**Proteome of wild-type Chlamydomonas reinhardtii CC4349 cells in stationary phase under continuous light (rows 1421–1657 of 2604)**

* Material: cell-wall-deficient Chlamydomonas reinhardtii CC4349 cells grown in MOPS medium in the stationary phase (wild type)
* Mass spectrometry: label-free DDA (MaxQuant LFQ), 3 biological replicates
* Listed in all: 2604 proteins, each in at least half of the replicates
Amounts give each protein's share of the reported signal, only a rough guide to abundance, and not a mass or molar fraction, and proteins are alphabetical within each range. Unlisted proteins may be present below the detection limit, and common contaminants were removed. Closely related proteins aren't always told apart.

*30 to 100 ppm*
* CFAP53 – Cilia- and flagella-associated protein 53
* CHLREDRAFT_174358 – 1-acyl-sn-glycerol-3-phosphate acyltransferase CHLREDRAFT_174358
* CHLRE_01g001750v5 – peptidylprolyl isomerase
* CHLRE_01g002100v5 – phytol kinase
* CHLRE_01g002350v5 – NEDD8-activating enzyme E1 regulatory subunit
* CHLRE_01g004350v5 – BRO1 domain-containing protein
* CHLRE_01g011100v5 – Terpene cyclase/mutase family member
* CHLRE_01g013600v5 – BAT2 N-terminal domain-containing protein
* CHLRE_01g016528v5 – Probable bifunctional methylthioribulose-1-phosphate dehydratase/enolase-phosphatase E1
* CHLRE_01g019850v5 – AAA+ ATPase domain-containing protein
* CHLRE_01g024950v5 – Uncharacterized protein
* CHLRE_01g026600v5 – Uncharacterized protein
* CHLRE_01g028200v5 – RNA helicase
* CHLRE_01g032500v5 – J domain-containing protein
* CHLRE_01g032650v5 – Transaldolase
* CHLRE_01g032700v5 – Uncharacterized protein
* CHLRE_01g037800v5 – Thioredoxin domain-containing protein
* CHLRE_01g038650v5 – RRM domain-containing protein
* CHLRE_01g044400v5 – Uncharacterized protein
* CHLRE_01g045600v5 – non-specific serine/threonine protein kinase
* CHLRE_01g045640v5 – Carbohydrate kinase PfkB domain-containing protein
* CHLRE_01g047700v5 – peptidylprolyl isomerase
* CHLRE_02g074950v5 – PhoD-like phosphatase domain-containing protein
* CHLRE_02g077550v5 – Pherophorin domain-containing protein
* CHLRE_02g077750v5 – Flagellar associated protein
* CHLRE_02g079300v5 – Uncharacterized protein
* CHLRE_02g082877v5 – serine--tRNA ligase
* CHLRE_02g087150v5 – Uncharacterized protein
* CHLRE_02g093750v5 – Thioredoxin domain-containing protein
* CHLRE_02g095069v5 – Nuclear thiol peroxidase
* CHLRE_02g095077v5 – CBS domain-containing protein
* CHLRE_02g097550v5 – Transcriptional regulatory protein
* CHLRE_02g103550v5 – Uncharacterized protein
* CHLRE_02g104650v5 – RRM domain-containing protein
* CHLRE_02g105650v5 – Uncharacterized protein
* CHLRE_02g106850v5 – Uncharacterized protein
* CHLRE_02g111800v5 – Uncharacterized protein
* CHLRE_02g113100v5 – Mitochondrial pyruvate carrier
* CHLRE_02g141200v5 – Nicotinate-nucleotide pyrophosphorylase [carboxylating]
* CHLRE_02g141550v5 – Lon N-terminal domain-containing protein
* CHLRE_02g142200v5 – Glutathione S-transferase
* CHLRE_02g143050v5 – Uncharacterized protein
* CHLRE_02g143667v5 – Plastid lipid-associated protein/fibrillin conserved domain-containing protein
* CHLRE_02g146250v5 – cysteine desulfurase
* CHLRE_03g154950v5 – Uncharacterized protein
* CHLRE_03g162550v5 – Nucleoside phosphorylase domain-containing protein
* CHLRE_03g164950v5 – RRM domain-containing protein
* CHLRE_03g178400v5 – Uncharacterized protein
* CHLRE_03g190400v5 – Uncharacterized protein
* CHLRE_03g192550v5 – DNA repair protein RAD50
* CHLRE_03g196550v5 – ABM domain-containing protein
* CHLRE_03g199423v5 – Dihydroorotate dehydrogenase (quinone), mitochondrial
* CHLRE_03g201100v5 – AAA+ ATPase domain-containing protein
* CHLRE_03g201400v5 – PPM-type phosphatase domain-containing protein
* CHLRE_03g206450v5 – Uncharacterized protein
* CHLRE_03g206550v5 – Uncharacterized protein
* CHLRE_04g213250v5 – Uncharacterized protein
* CHLRE_04g214501v5 – polyribonucleotide nucleotidyltransferase
* CHLRE_04g217935v5 – TOG domain-containing protein
* CHLRE_04g224750v5 – Uncharacterized protein
* CHLRE_04g225350v5 – GYF domain-containing protein
* CHLRE_05g240850v5 – Uncharacterized protein
* CHLRE_05g241850v5 – ATP citrate synthase
* CHLRE_05g243650v5 – Uncharacterized protein
* CHLRE_05g244950v5 – Uncharacterized protein
* CHLRE_05g246800v5 – GUN4-like domain-containing protein
* CHLRE_06g250450v5 – Uncharacterized protein
* CHLRE_06g250950v5 – Uncharacterized protein
* CHLRE_06g257150v5 – Uncharacterized protein
* CHLRE_06g257850v5 – Protein phosphatase
* CHLRE_06g259600v5 – Uncharacterized protein
* CHLRE_06g262050v5 – Aldose 1-epimerase
* CHLRE_06g263300v5 – Peroxisomal biogenesis factor 11
* CHLRE_06g264050v5 – Ysc84 actin-binding domain-containing protein
* CHLRE_06g267100v5 – Signal recognition particle subunit SRP68
* CHLRE_06g268450v5 – Uncharacterized protein
* CHLRE_06g270750v5 – Uncharacterized protein
* CHLRE_06g271700v5 – Peptidase M20 dimerisation domain-containing protein
* CHLRE_06g273450v5 – Uncharacterized protein
* CHLRE_06g273500v5 – Apyrase
* CHLRE_06g278086v5 – Uncharacterized protein
* CHLRE_06g278097v5 – Uncharacterized protein
* CHLRE_06g278188v5 – NADH dehydrogenase [ubiquinone] 1 beta subcomplex subunit 7
* CHLRE_06g279250v5 – WIBG Mago-binding domain-containing protein
* CHLRE_06g283800v5 – Uncharacterized protein
* CHLRE_06g284600v5 – Uncharacterized protein
* CHLRE_06g290100v5 – Syntaxin 6
* CHLRE_06g297750v5 – Splicing factor 3a, subunit 3
* CHLRE_06g299000v5 – Uncharacterized protein
* CHLRE_06g308350v5 – Serine/threonine-protein phosphatase
* CHLRE_06g308900v5 – Bacterial surface antigen (D15) domain-containing protein
* CHLRE_07g319100v5 – Prostaglandin E synthase 2
* CHLRE_07g320950v5 – Alfin N-terminal domain-containing protein
* CHLRE_07g324600v5 – AP complex subunit sigma
* CHLRE_07g326100v5 – Uncharacterized protein
* CHLRE_07g326800v5 – Serine/threonine-protein phosphatase 5
* CHLRE_07g330750v5 – Pherophorin domain-containing protein
* CHLRE_07g333150v5 – Uncharacterized protein
* CHLRE_07g333950v5 – SM/Sec1-family protein
* CHLRE_07g334100v5 – SEC7 domain-containing protein
* CHLRE_07g334900v5 – Methyl-accepting transducer domain-containing protein
* CHLRE_07g335200v5 – Elongation factor Tu, chloroplastic
* CHLRE_07g339250v5 – WH1 domain-containing protein
* CHLRE_07g341850v5 – Translation initiation factor IF-2, chloroplastic
* CHLRE_07g342920v5 – Xaa-Pro dipeptidase
* CHLRE_07g344900v5 – Uncharacterized protein
* CHLRE_07g347100v5 – glucose-6-phosphate 1-epimerase
* CHLRE_08g364700v5 – RRM domain-containing protein
* CHLRE_08g368500v5 – Uncharacterized protein
* CHLRE_08g368900v5 – Alanine--tRNA ligase
* CHLRE_08g371957v5 – Raptor N-terminal CASPase-like domain-containing protein
* CHLRE_08g375900v5 – Eukaryotic translation initiation factor 2A
* CHLRE_08g378750v5 – Uncharacterized protein
* CHLRE_08g381702v5 – Succinate-semialdehyde dehydrogenase, mitochondrial
* CHLRE_08g384750v5 – Alpha-amylase
* CHLRE_09g386550v5 – Uncharacterized protein
* CHLRE_09g386700v5 – Kinesin-like protein
* CHLRE_09g388500v5 – Rubisco LSMT substrate-binding domain-containing protein
* CHLRE_09g390282v5 – Uncharacterized protein
* CHLRE_09g390319v5 – SEC7 domain-containing protein
* CHLRE_09g390986v5 – Aminoacyl-transfer RNA synthetases class-II family profile domain-containing protein
* CHLRE_09g391652v5 – Nucleolar complex protein 2
* CHLRE_09g392208v5 – Uncharacterized protein
* CHLRE_09g393350v5 – Uncharacterized protein
* CHLRE_09g393543v5 – Uncharacterized protein
* CHLRE_09g393728v5 – SET domain-containing protein
* CHLRE_09g394065v5 – SAP domain-containing protein
* CHLRE_09g405400v5 – Uncharacterized protein
* CHLRE_10g421300v5 – Uncharacterized protein
* CHLRE_10g423250v5 – Malate dehydrogenase
* CHLRE_10g430400v5 – Ribosomal protein L37
* CHLRE_10g432000v5 – DNA damage-binding protein 1
* CHLRE_10g436350v5 – shikimate kinase
* CHLRE_10g450450v5 – Uncharacterized protein
* CHLRE_10g454250v5 – peptidylprolyl isomerase
* CHLRE_10g466450v5 – RRM domain-containing protein
* CHLRE_11g467350v5 – Acyl-coenzyme A oxidase
* CHLRE_11g467612v5 – Arsenite methyltransferase
* CHLRE_11g467717v5 – CN hydrolase domain-containing protein
* CHLRE_11g467759v5 – Uncharacterized protein
* CHLRE_11g468356v5 – NUA/TPR/MLP1-2-like domain-containing protein
* CHLRE_11g468377v5 – Uncharacterized protein
* CHLRE_11g476650v5 – pullulanase
* CHLRE_11g478100v5 – SnoaL-like domain-containing protein
* CHLRE_11g479750v5 – signal-recognition-particle GTPase
* CHLRE_11g481000v5 – Protein kinase domain-containing protein
* CHLRE_12g484150v5 – Uncharacterized protein
* CHLRE_12g485550v5 – hydroxymethylglutaryl-CoA lyase
* CHLRE_12g486550v5 – Flagellar associated protein
* CHLRE_12g489150v5 – SH2 domain-containing protein
* CHLRE_12g492700v5 – FAS1 domain-containing protein
* CHLRE_12g493150v5 – Vitamin K epoxide reductase domain-containing protein
* CHLRE_12g494800v5 – Uncharacterized protein
* CHLRE_12g495300v5 – 1-(5-phosphoribosyl)-5-[(5-phosphoribosylamino)methylideneamino] imidazole-4-carboxamide isomerase HISN3, chloroplastic
* CHLRE_12g496700v5 – Uncharacterized protein
* CHLRE_12g499350v5 – Uncharacterized protein
* CHLRE_12g502200v5 – Translation initiation factor eIF2B subunit epsilon
* CHLRE_12g518900v5 – NADP-dependent oxidoreductase domain-containing protein
* CHLRE_12g520350v5 – Aldehyde dehydrogenase domain-containing protein
* CHLRE_12g521350v5 – Uncharacterized protein
* CHLRE_12g524300v5 – Uncharacterized protein
* CHLRE_12g524600v5 – AB hydrolase-1 domain-containing protein
* CHLRE_12g526750v5 – RNA-binding protein 8A
* CHLRE_12g529500v5 – Putative rRNA methyltransferase
* CHLRE_12g529600v5 – DNA-directed RNA polymerase subunit
* CHLRE_12g533800v5 – Peptidyl-prolyl cis-trans isomerase
* CHLRE_12g540650v5 – ABC transporter domain-containing protein
* CHLRE_12g544000v5 – NADP-dependent oxidoreductase domain-containing protein
* CHLRE_12g545101v5 – xanthine dehydrogenase
* CHLRE_12g546700v5 – RRM domain-containing protein
* CHLRE_12g551050v5 – Nucleoplasmin-like domain-containing protein
* CHLRE_12g552850v5 – GCVT N-terminal domain-containing protein
* CHLRE_12g553100v5 – Enhancer of mRNA-decapping protein 4 C-terminal domain-containing protein
* CHLRE_12g553700v5 – DSBA-like thioredoxin domain-containing protein
* CHLRE_12g554750v5 – Ubiquitin-like domain-containing protein
* CHLRE_12g555150v5 – Putative NADH:ubiquinone oxidoreductase 17.8 kDa subunit
* CHLRE_12g556100v5 – RNA-polymerase II-associated protein 3-like C-terminal domain-containing protein
* CHLRE_12g561000v5 – PPIase cyclophilin-type domain-containing protein
* CHLRE_13g563150v5 – Uncharacterized protein
* CHLRE_13g564050v5 – PsbP C-terminal domain-containing protein
* CHLRE_13g577100v5 – Acyl carrier protein
* CHLRE_13g578650v5 – NAD(P)-binding domain-containing protein
* CHLRE_13g579950v5 – ER membrane protein complex subunit 2
* CHLRE_13g582350v5 – Ubiquitin-like modifier-activating enzyme 5
* CHLRE_13g592050v5 – allantoinase
* CHLRE_13g602650v5 – Rhodanese domain-containing protein
* CHLRE_13g603650v5 – Uncharacterized protein
* CHLRE_13g607300v5 – Mitogen-activated protein kinase
* CHLRE_13g607450v5 – Dihydroxyacetone kinase
* CHLRE_14g610501v5 – Uncharacterized protein
* CHLRE_14g613350v5 – Ubiquitin fusion degradation protein
* CHLRE_14g615000v5 – Peptide-methionine (R)-S-oxide reductase
* CHLRE_14g618550v5 – SPARK domain-containing protein
* CHLRE_14g620300v5 – anthranilate synthase
* CHLRE_14g621000v5 – Crooked neck protein
* CHLRE_14g633650v5 – PRP1 splicing factor N-terminal domain-containing protein
* CHLRE_16g653700v5 – PH domain-containing protein
* CHLRE_16g654500v5 – Eukaryotic translation initiation factor 3 subunit F
* CHLRE_16g656250v5 – Uncharacterized protein
* CHLRE_16g658075v5 – Nudix hydrolase domain-containing protein
* CHLRE_16g659150v5 – RRM domain-containing protein
* CHLRE_16g659850v5 – Uncharacterized protein
* CHLRE_16g663600v5 – Major facilitator superfamily (MFS) profile domain-containing protein
* CHLRE_16g664000v5 – SET domain-containing protein
* CHLRE_16g665600v5 – non-specific serine/threonine protein kinase
* CHLRE_16g667750v5 – Uncharacterized protein
* CHLRE_16g672050v5 – NAD(P)-binding domain-containing protein
* CHLRE_16g673550v5 – Methylthioribose-1-phosphate isomerase
* CHLRE_16g674250v5 – RRM domain-containing protein
* CHLRE_16g674800v5 – Plastid lipid-associated protein/fibrillin conserved domain-containing protein
* CHLRE_16g675958v5 – Transmembrane 9 superfamily member
* CHLRE_16g682100v5 – Ketoreductase domain-containing protein
* CHLRE_16g684350v5 – Uncharacterized protein
* CHLRE_16g685277v5 – Uncharacterized protein
* CHLRE_16g685700v5 – Uncharacterized protein
* CHLRE_16g685901v5 – Importin N-terminal domain-containing protein
* CHLRE_16g687518v5 – Translation initiation factor eIF2B subunit alpha
* CHLRE_16g689050v5 – Acyl-coenzyme A oxidase
* CHLRE_16g689871v5 – isoleucine--tRNA ligase
* CHLRE_16g693600v5 – Hydroxyproline-rich cell wall protein
* CHLRE_17g706600v5 – Uncharacterized protein
* CHLRE_17g708750v5 – Uncharacterized protein
* CHLRE_17g709950v5 – Uncharacterized protein
* CHLRE_17g711650v5 – CS domain-containing protein
* CHLRE_17g715300v5 – Polycystin cation channel PKD1/PKD2 domain-containing protein
* CHLRE_17g716400v5 – ZN622/Rei1/Reh1 zinc finger C2H2-type domain-containing protein
* CHLRE_17g724150v5 – Dynamin-related GTPase
* CHLRE_17g736650v5 – Aminopeptidase N
* CHLRE_17g744897v5 – Uncharacterized protein
* CHLRE_19g750847v5 – Band 7 domain-containing protein
* CHLRE_21g752647v5 – Uncharacterized protein
* Cre01.g018800.t1.2
* Cre05.g247600.t1.2
* Cre06.g257000.t1.2
* Cre06.g270200.t1.1
* Cre13.g585301.t1.1
* ppa2 – Soluble inorganic pyrophosphatase 2